## Mus musculus Cdkn2aip – CDKN2A-interacting protein

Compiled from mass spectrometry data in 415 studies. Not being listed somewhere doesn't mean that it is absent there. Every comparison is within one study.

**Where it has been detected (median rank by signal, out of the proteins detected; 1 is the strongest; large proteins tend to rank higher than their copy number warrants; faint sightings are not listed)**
CGR8 cells | #800 of 6000 (1 study)
B cells | #1100 of 6000 (3 studies, 910 to 1500)
KP-1 cells | #860 of 3600 (1 study)
preMegE bone marrow progenitors | #930 of 4200 (1 study)
peritoneal exudate cells | #1000 of 4700 (1 study)
Th17 cells | #1200 of 6000 (1 study)
ML-1 cells | #1300 of 7000 (1 study)
spleen B cells | #1200 of 5900 (2 studies)
MH22a cells | #1200 of 6300 (1 study)
MutuDC cells | #1300 of 6400 (1 study)
hematopoietic stem cells | #1200 of 4900 (2 studies, 680 to 1700)
naive CD8+ T cells | #1200 of 4700 (2 studies, 1000 to 1300)
preCFU-E bone marrow progenitors | #1100 of 4400 (1 study)
lung adenocarcinoma cells | #1300 of 5500 (1 study)
cortical neurons | #1400 of 6000 (5 studies, 250 to 3800)
lymph node T cells | #1500 of 7000 (1 study)
intestinal crypts | #1200 of 4100 (1 study)
lung tumor | #1300 of 4400 (1 study)
spermatogonia | #1300 of 4600 (1 study)
podocytes | #1700 of 7400 (1 study)
KPK cells | #1200 of 3700 (1 study)
colon epithelial cells | #1500 of 5800 (4 studies, 990 to 3200)
activated B cells | #1800 of 7800 (2 studies, 1600 to 2000)
round spermatids | #1500 of 5200 (1 study)
embryo head | #1800 of 7400 (1 study)
pancreatic cancer organoids | #1500 of 5100 (1 study)
testis | #1600 of 5900 (7 studies, 820 to 2300)
blood myeloid cells | #1700 of 6000 (1 study)
cortical neurons (Mus musculus with West Nile virus) | #1500 of 4800 (1 study)
E0771 cells | #1700 of 6000 (1 study)
retina | #1500 of 4500 (12 studies, middle half 1000 to 1600)
thymus | #2000 of 7800 (3 studies, 2000 to 2400)
naive CD4+ T cells | #1300 of 3500 (4 studies, 700 to 2900)
microglia | #1800 of 6100 (8 studies, middle half 1500 to 2200)
bone marrow monocytes | #1500 of 4100 (1 study)
Neuro-2a cells | #1900 of 6900 (3 studies, 1100 to 2400)
Th2 cells | #2000 of 7200 (2 studies, 1800 to 2100)
inhibitory forebrain neurons | #1400 of 3800 (1 study)
hepatocytes | #1900 of 6600 (3 studies, 1900 to 2200)
hepatoma cells | #2200 of 8600 (1 study)
T cells | #1700 of 5100 (4 studies, 930 to 3100)
forebrain | #2100 of 7600 (1 study)
neural stem cells | #1500 of 4000 (3 studies, 380 to 2300)
marginal zone B cells | #1700 of 4900 (1 study)
splenic marginal zone B cells | #1800 of 4900 (1 study)
glomeruli | #2500 of 9700 (1 study)
spinal cord neural stem cells | #1800 of 5400 (1 study)
blood progenitor cells | #2300 of 8300 (1 study)
CD8+ T cells | #2100 of 6700 (11 studies, middle half 1900 to 3000)
CD4+ T cells | #2100 of 6600 (8 studies, middle half 1600 to 2700)
AML cells | #1900 of 5600 (1 study)
induced regulatory T cells | #1600 of 3800 (1 study)
posterior presomitic mesoderm | #2200 of 7400 (1 study)
mIMCD-3 cells | #1900 of 5100 (2 studies, 1600 to 2100)
activated splenocytes | #1900 of 5000 (1 study)
spinal cord macrophages | #2400 of 8400 (1 study)
natural killer cells | #1800 of 4600 (2 studies, 1100 to 2600)
lung neutrophils | #1700 of 4000 (2 studies, 1700 to 1800)
blood basophils | #1700 of 3700 (1 study)
spleen T cells | #1600 of 3300 (1 study)
bone marrow pro/pre-B cells | #1800 of 4200 (1 study)
anterior presomitic mesoderm | #2400 of 7500 (1 study)
embryonic cerebral cortex | #2200 of 6200 (2 studies, 1500 to 2800)
alveolar type 2 cells | #1700 of 3700 (1 study)
NSC-34 cells | #2200 of 6300 (1 study)
colon epithelium (Mus musculus with Citrobacter rodentium) | #2200 of 6300 (1 study)
peritoneal mast cells | #1900 of 4700 (1 study)
cortical GFP-negative cells | #1800 of 3900 (2 studies, 1700 to 1900)
neural retina | #2300 of 6200 (2 studies, 1800 to 2700)
somites | #2500 of 7500 (1 study)
muscle stem cells | #2200 of 5900 (2 studies, 2000 to 2400)
LM3 cells | #2200 of 5800 (1 study)
kidney medullary cells | #1900 of 4200 (1 study)
MIN6 cells | #2700 of 8300 (1 study)
fibroblasts | #2400 of 6400 (2 studies, 2100 to 2700)
head | #2300 of 5800 (1 study)
cancer-associated fibroblasts | #2300 of 5500 (1 study)
neuroblastoma tumor | #2800 of 8200 (2 studies, 2600 to 2900)
forebrain excitatory neurons | #2100 of 4700 (1 study)
neocortex | #2200 of 5100 (1 study)
Paneth cells | #2100 of 4600 (1 study)
leukemia stem cells | #2400 of 6100 (2 studies, 1600 to 3300)
retinal progenitor cells | #2200 of 4700 (1 study)
pancreatic islets | #2700 of 7200 (4 studies, 2300 to 3100)
mini-oocytes | #2500 of 6000 (1 study)
paw skin | #2700 of 6900 (2 studies, 2000 to 3300)
embryonic fibroblasts | #2600 of 6400 (18 studies, middle half 2100 to 3100)
bone marrow neutrophils | #2100 of 4000 (3 studies, 1600 to 2700)
spleen | #2700 of 7000 (10 studies, middle half 2200 to 3200)
Paneth cells (Mus musculus with Salmonella enterica) | #2200 of 4600 (1 study)
kidney glomerulus | #3100 of 8800 (1 study)
pluripotent stem cells | #2700 of 7000 (1 study)
MEF cells | #2400 of 5100 (1 study)
astrocytes | #2700 of 6800 (2 studies, 2100 to 3400)
intestinal epithelial cells | #2800 of 7300 (1 study)
LLC cells | #2500 of 5500 (1 study)
glomerulus | #2600 of 6100 (3 studies, 2400 to 3600)
glomerular endothelial cells | #2100 of 4000 (1 study)
spinal cord stem cell cultures | #2400 of 4900 (1 study)
peritoneal macrophages | #2800 of 6800 (1 study)
hematopoietic progenitor cells | #2800 of 6600 (1 study)
small cell lung cancer cells | #2600 of 5700 (1 study)
brain endothelial cells | #2400 of 4900 (4 studies, 1800 to 3900)
lineage-negative bone marrow cells | #2200 of 4000 (1 study)
cortical cultures | #2200 of 4200 (1 study)
dentate gyrus | #2400 of 4700 (1 study)
bone marrow-derived macrophages | #2700 of 6200 (7 studies, 1800 to 3500)
olfactory bulb | #2500 of 5200 (2 studies, 1900 to 3100)
C2C12 cells | #2700 of 6100 (2 studies, 2600 to 2900)
cytotoxic T cells | #2900 of 6600 (5 studies, 2300 to 3500)
GT1-7 cells | #2200 of 3700 (1 study)
IMG microglial cells | #3100 of 7700 (2 studies, 2800 to 3500)
intestine | #3100 of 7600 (3 studies, 2100 to 3600)
activated CD4+ T cells | #2500 of 4600 (2 studies, 2000 to 2900)
heart | #2700 of 5700 (4 studies, 1400 to 3900)
cultured microglia | #3000 of 7000 (1 study)
pancreatic cancer cells | #3100 of 7100 (1 study)
mast cells | #3000 of 6600 (1 study)
cortex | #3000 of 6700 (1 study)
liver | #2800 of 5700 (50 studies, middle half 2200 to 3300)
embryonic stem cells | #2600 of 5000 (22 studies, middle half 2400 to 2900)
γδT17 cells | #2900 of 6100 (1 study)
mesangial cells | #2200 of 3500 (1 study)
B16 cells | #2800 of 5600 (1 study)
BV-2 cells | #3000 of 6200 (3 studies, 2800 to 4200)
immortalized bone marrow-derived macrophages | #2300 of 3500 (3 studies, 2000 to 3200)
Hoxb8-derived neutrophils | #2400 of 3900 (1 study)
circle of Willis | #2400 of 4000 (1 study)
distal colon | #3000 of 6000 (1 study)
proximal colon | #3000 of 5900 (1 study)
primary myoblasts | #2800 of 5000 (2 studies, 2000 to 3500)
blastocyst | #2600 of 4400 (3 studies, 2100 to 2800)
iKras PDAC cells | #2800 of 5100 (1 study)
brown adipose tissue | #2700 of 4700 (3 studies, 2600 to 5400)
B16-F10 cells | #3400 of 7400 (1 study)
Ba/F3 cells | #2900 of 5300 (2 studies, 2600 to 3100)
intestinal organoids | #2900 of 5300 (2 studies, 2700 to 3000)
cerebral cortex | #3200 of 6500 (6 studies, 1600 to 4300)
AML12 cells | #3000 of 5600 (2 studies, 2600 to 3300)
Pfa1 cells | #2500 of 4100 (1 study)
cortical astrocytes | #3200 of 6500 (1 study)
tenocytes | #3100 of 6200 (1 study)
cortical cultures (Mus musculus with Human alphaherpesvirus 1) | #2600 of 4100 (1 study)
ovary | #3300 of 6900 (2 studies, 3000 to 3700)
J774A.1 cells | #3100 of 5900 (1 study)
dentate gyrus granule cell layer | #2500 of 3700 (1 study)
pelvis | #3100 of 6100 (1 study)
ileum | #3200 of 6100 (1 study)
BMA3.1A7 cells | #3000 of 5500 (1 study)
gastruloids | #2900 of 5000 (1 study)
cardiac outflow tract | #3200 of 6200 (1 study)
lung | #3300 of 6500 (12 studies, middle half 3000 to 3600)
forearm bone | #3300 of 6400 (1 study)
NCU10K cells | #2500 of 3600 (1 study)
dorsal root ganglion | #3700 of 7900 (3 studies, 3300 to 4300)
embryo | #3100 of 5400 (2 studies, 2800 to 3400)
skin fibroblasts | #3100 of 5400 (1 study)
femur | #3300 of 6200 (1 study)
preosteoclasts | #3200 of 5600 (1 study)
striatum | #3200 of 5700 (5 studies, 2800 to 4100)
cecum | #2800 of 4200 (1 study)
calvarial osteoblasts | #3000 of 4800 (1 study)
Hoxb8 progenitor cells | #3000 of 4800 (1 study)
cerebellum | #3500 of 6600 (5 studies, 3100 to 4500)
liver endothelial cells | #2800 of 4100 (1 study)
N9 microglia | #3500 of 6300 (1 study)
NIH-3T3 cells | #3300 of 5700 (5 studies, 850 to 4300)
macrophages | #3200 of 5500 (2 studies, 2900 to 3500)
epididymal white adipose tissue | #3500 of 6100 (2 studies, 2400 to 4500)
splenic red pulp macrophages | #3600 of 6400 (1 study)
kidney | #3700 of 6700 (10 studies, middle half 3100 to 3900)
Hoxb8-derived macrophages | #3200 of 5100 (2 studies, 2900 to 3500)
brain | #3800 of 7100 (14 studies, middle half 3300 to 4200)
hippocampus | #3700 of 6700 (9 studies, middle half 2700 to 3800)
RAW264.7 cells | #3300 of 5300 (3 studies, 3000 to 3600)
late 2-cell embryo | #3300 of 5200 (2 studies, 3200 to 3400)
colon | #4300 of 8800 (3 studies, 3800 to 5400)
small intestine | #3600 of 6000 (2 studies, 3200 to 4000)
prefrontal cortex | #3700 of 6300 (2 studies)
spinal cord | #3900 of 6900 (1 study)
bEnd.3 cells | #3500 of 5600 (1 study)
lung fibroblasts | #4000 of 7100 (1 study)
thoracic aorta | #4200 of 7900 (1 study)
stomach | #4200 of 7700 (3 studies, 4100 to 4400)
bone marrow | #4200 of 7600 (2 studies, 4100 to 4400)
kidney tubules | #3800 of 6100 (2 studies, 3700 to 3800)
immortalized macrophages | #3400 of 4900 (1 study)
diaphragm | #3900 of 6100 (1 study)
Hepa 1-6 cells | #3900 of 6100 (2 studies, 3000 to 4800)
large intestine | #4300 of 7300 (1 study)
skeletal muscle | #4600 of 7500 (2 studies, 4100 to 5000)
liver sinusoidal endothelial cells | #4300 of 6500 (1 study)
adipose tissue | #4300 of 6500 (1 study)
sciatic nerve | #4600 of 7100 (2 studies, 4400 to 4800)
hippocampal neurons | #5200 of 8000 (1 study)
primary neurons | #5600 of 9200 (1 study)
thalamus | #5800 of 8800 (1 study)

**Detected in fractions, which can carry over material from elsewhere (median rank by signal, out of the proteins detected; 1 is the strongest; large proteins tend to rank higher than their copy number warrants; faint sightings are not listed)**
leptotene/zygotene spermatocytes, chromatin | #470 of 1700 (1 study)
early differentiated embryonic stem cells, chromatin | #840 of 4200 (1 study)
bone marrow-derived dendritic cells, phagosomes | #630 of 2300 (1 study)
pachytene/diplotene/diakinesis spermatocytes, chromatin | #610 of 2000 (1 study)
embryonic stem cells, chromatin | #930 of 3700 (4 studies, 580 to 1700)
retina outer nuclear layer, outer nuclear layer | #950 of 3200 (1 study)
C2C12 cells, nucleus | #1300 of 5800 (1 study)
embryonic stem cells, nuclear extract | #1100 of 3800 (1 study)
embryonic stem cells, nucleus | #1700 of 6700 (1 study)
bone marrow, membranes | #2300 of 8500 (1 study)

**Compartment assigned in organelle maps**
nucleus | kidney, liver
nucleus, non-chromatin | E14TG2a cells

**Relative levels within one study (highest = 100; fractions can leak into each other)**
blastocyst 100, morula 53, 8-cell embryo 44, 4-cell embryo 44, down to MII oocytes 25
microglia 100, cultured microglia 13, BV-2 cells 5
paw skin 100, dorsal root ganglion 32, sciatic nerve 22, dorsal spinal cord 17
fractions of neural stem cells: cytosol 100, whole 76, nucleus 40
olfactory bulb 100, cerebellum 80, frontal cortex 65, septum 65, down to tectum 50

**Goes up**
blastocysts from C57BL/6J female x PWK/PhJ male mice, cultured in vitro from 8-cell embryos vs full-grown oocytes of C57BL/6J female mice | blastocyst vs full-grown oocyte | quantified only in Blastocyst (n=2)
cultured mouse cells with mutant ZNG1 vs cultured mouse cells with wild-type ZNG1 | ZNG1 mutant vs wild type, both with Beng50 | 2.5x (n=4)
chromatin purified by SPACE from 46C mouse embryonic stem cells | 2i + LIF medium vs serum + LIF medium | 1.6x (n=2)
cultured mouse keratinocytes co-cultured with dermal fibroblasts | Foxn1 overexpression vs GFP control, both in normoxia | 2.1x
cultured mouse keratinocytes co-cultured with dermal fibroblasts | Foxn1 overexpression vs GFP control, both in hypoxia | 2.7x
liver of adult male C57BL/6J mice | high-fat diet vs normal chow diet | 1.5x (n=2)
mouse embryonic fibroblast (MEF) cells | osmotic stress (sucrose 450 mosm/L, 24 h) vs control medium, both mock transfected | 1.7x (n=5)
mouse embryonic fibroblast (MEF) cells | osmotic stress (sucrose 450 mosm/L, 24 h) vs control medium, both Bpgm knockdown | 1.9x (n=5)

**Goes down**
primary B cells from mouse lymph nodes, activated in culture | LPS + IL-4 stimulation vs naive | 2.5x (n=3)
primary B cells from mouse lymph nodes | activated vs naive | 2x (n=3)
CD19+ B cells sorted from lymph nodes of adult C57BL/6 mice | LPS and IL-4 (24 h) vs naive | 2x (n=3)
B cells purified from lymph nodes of adult C57BL/6 mice | anti-CD40 + IL-4 (40 h) vs naive | 2.2x (n=3)
B cells purified from lymph nodes of adult C57BL/6 mice | anti-IgM (40 h) vs naive | 2.5x (n=3)
B cells purified from lymph nodes of adult C57BL/6 mice | anti-IgM + anti-CD40 (40 h) vs naive | 2.9x (n=3)
B cells purified from lymph nodes of adult C57BL/6 mice | anti-IgM + anti-CD40 + IL-4 (40 h) vs naive | 2.6x (n=3)
B cells purified from lymph nodes of adult C57BL/6 mice | anti-IgM + IL-4 (40 h) vs naive | 2.3x (n=3)
cytoplasmic fraction of bone marrow cells from INR leukemic mice co-cultured with bone marrow endothelial cells | Compound 27 Elovl1 inhibitor (5 days) vs vehicle | 1.8x (n=3)
sorted CD45-intermediate B220-intermediate IgM-negative pro- and pre-B cell precursors from bone marrow of mice | leukemia with homozygous mutant IL7R vs control pro/pre-B cells | 1.7x (n=3)
primary CD4+ T cells from mice transduced with an empty vector | CD3/CD28 activation for 48 h vs non-stimulated, empty vector | 1.8x (n=4)
CD8+ T cells from wild-type mice | CD3/CD28 stimulation for 48 h vs not stimulated, Foxk1 knockout | 2.4x (n=4)
mouse embryonic fibroblasts and early iPSC colonies during reprogramming with Yamanaka factors | day 3 vs day 0 of reprogramming, CYLD-deficient | 1.7x (n=3)
mouse E14Tg2a embryonic stem cells | serum/LIF steady state vs 2iL ground state | 1.6x (n=3)
inguinal white adipose tissue of adult male C57BL/6J mice | high-fat diet-induced obesity vs chow-fed control | 1.8x (n=5)
cultured primary mouse mast cells | IL-4 and IL-33 vs untreated | 1.6x (n=4)
cultured primary mouse mast cells | IgE, IL-4 and IL-33 vs untreated | 1.5x (n=4)
naive CD4+ T cells purified from spleens of mice | 24 h activation with anti-CD3/CD28 vs resting, young mice | 3.2x (n=3)
oocytes isolated from mouse ovaries | postnatal day 5 vs day 2 | 2x (n=6)
pancreatic islets of female mice | beta-cell Vps41 knockout vs floxed control | 1.9x (n=3)
testis of 11-month-old male mice | human aromatase overexpression (AROM+) vs wild type | 1.6x (n=3)

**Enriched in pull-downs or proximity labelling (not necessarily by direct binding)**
streptavidin pull-downs of EdU-labelled DNA-bound proteins from murine polyomavirus-infected C57 mouse embryonic fibroblasts | EdU pulse vs DMSO control, harvested immediately | 18x (n=5)
TurboID streptavidin pull-downs from mouse embryonic fibroblast cells | TurboID pull-down vs general negative control | 2.4x (n=5)
co-immunoprecipitations from mouse N2A cells expressing HA-tagged human SFPQ variants or empty vector | wild-type SFPQ pull-down vs empty vector | 2.7x (n=4)
co-immunoprecipitations from mouse N2A cells expressing HA-tagged human SFPQ variants or empty vector | altSFPQ pull-down vs empty vector | 2.6x (n=4)
co-immunoprecipitations from mouse N2A cells expressing HA-tagged human SFPQ variants or empty vector | NLS-truncated SFPQ pull-down vs empty vector | 2.6x (n=4)
streptavidin pull-downs of biotinylated proteins from S-phase synchronized mouse NIH3T3 cells | MCM2-TurboID pull-down vs control | quantified only in MCM2 (n=2)
streptavidin pull-downs with biotinylated RNA oligonucleotides from lysate of mouse NSC-34 cells | Biotin-pd7SK pull-down vs scrambled Biotin-scr control | 6.8x (n=3)
nucleic acid affinity pull-downs from lysates of mouse RAW 264.7 macrophages | poly(A:U) vs poly(U) | 3.4x (n=4)
nucleic acid affinity pull-downs from lysates of mouse RAW 264.7 macrophages | double-stranded ISD vs single-stranded ISD DNA | 230x (n=4)
nucleic acid affinity pull-downs from lysates of mouse RAW 264.7 macrophages | RNA:ISD hybrid vs single-stranded ISD DNA | 51x (n=4)
nucleic acid affinity pull-downs from lysates of mouse RAW 264.7 macrophages | 5' triphosphate ssRNA vs 5' hydroxyl ssRNA | 2000x (n=4); this study has 3 more such comparisons
anti-DDX41 or IgG immunoprecipitates from mouse retina | anti-DDX41 pull-down from wild-type vs IgG control pull-down | quantified only in WT DDX41 IP (n=4)

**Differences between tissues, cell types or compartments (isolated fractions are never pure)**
Mus musculus | isolated brain endothelial cells vs full brain tissue | 3.2x higher (n=4)
Mus musculus | dorsal spinal cord vs dorsal root ganglia | 1.9x lower (n=6)
Mus musculus nuclear extract | kidney vs liver, ZT4 | 1.7x lower (n=3)
Mus musculus nuclear extract | kidney vs liver, ZT7 | 1.9x lower (n=3)
Mus musculus nuclear extract | kidney vs liver, ZT10 | 1.5x lower (n=3)
Mus musculus | liver vs brain | 1.3x higher (n=2)
Mus musculus | liver vs brain | 1.4x higher (n=2)
Mus musculus nuclear extract | lung vs liver, ZT7 | 2x lower (n=3)
mouse neural stem cells | nucleus vs whole cell input | 1.8x lower (n=4)
mouse neural stem cells | nucleus vs cytosol | 2.2x lower (n=4)
Mus musculus | podocytes vs endothelial cells | 1.8x lower (n=5)
Mus musculus | outer nuclear layer vs photoreceptor segments, in control mice | 7.8x higher (n=6)

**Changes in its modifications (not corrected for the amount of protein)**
S124 phosphorylation (Q8BI72): 3T3-L1 adipocytes differentiated in culture from fibroblasts | insulin stimulation vs no insulin, both untreated | 9.6x higher (n=4)
S124 phosphorylation (Q8BI72): mouse 3T3-L1 adipocytes differentiated in culture | insulin (100 nM, 10 min) vs no insulin, in control cells | 15x higher (n=6)
S124 phosphorylation (Q8BI72): mouse 3T3-L1 adipocytes differentiated in culture | insulin (100 nM, 10 min) vs no insulin, in dexamethasone-treated cells | 13x higher (n=4)
S124 phosphorylation (Q8BI72): mouse 3T3-L1 adipocytes differentiated in culture | insulin (100 nM, 10 min) vs no insulin, in TNF-treated cells | 12x higher (n=4)
S124 phosphorylation (Q8BI72): mouse 3T3-L1 adipocytes differentiated in culture | insulin (100 nM, 10 min) vs no insulin, in MPQ-treated cells | 16x higher (n=4); this study has 3 more such comparisons
S124 phosphorylation (Q8BI72): mouse Ba/F3 pro-B cells expressing JAK2 | EPO vs untreated, wild-type JAK2 | 3.9x higher (n=4)
S124 phosphorylation (Q8BI72): mouse Ba/F3 pro-B cells expressing JAK2 | ruxolitinib and EPO vs EPO alone, wild-type JAK2 | 7x lower (n=4)
S124 phosphorylation (Q8BI72): quiescent primary lung fibroblasts from mice, grown to confluence in culture | 32 °C vs 37 °C, both in 350 mOsm/l medium | 2x lower (n=2)
S126 phosphorylation (Q8BI72): mouse Ba/F3 pro-B cells expressing JAK2 | EPO vs untreated, wild-type JAK2 | 1.8x higher (n=4)
S168 phosphorylation (Q8BI72): Erk1-knockout, Erk2-null mouse embryonic stem cells expressing analogue-sensitive Erk2 Q103A and inducible cRAF-ErT2 | 4OHT induction of cRAF-ErT2 (2 h) vs non-induced, both with DMSO | 1.5x lower (n=3)
S234 phosphorylation (Q8BI72): mouse embryonic stem cells grown in SILAC medium | etoposide (0.5 µM, 4 h) vs untreated | 2.7x lower (n=2)
S262 phosphorylation (Q8BI72): mouse Ba/F3 pro-B cells expressing JAK2 | JAK2 V617F vs wild-type JAK2, both untreated | quantified only in WT untreated (n=4)
S319 phosphorylation (Q8BI72): mouse 3T3-L1 adipocytes differentiated in culture | antimycin A vs untreated, both insulin-stimulated | 3.5x higher (n=4)
S319 phosphorylation (Q8BI72): mouse 3T3-L1 adipocytes differentiated in culture | antimycin A vs untreated, both unstimulated | 5.7x higher (n=4)
S326 phosphorylation (Q8BI72): mouse 3T3-L1 adipocytes differentiated in culture | dexamethasone vs untreated, both insulin-stimulated | 2.7x lower (n=4)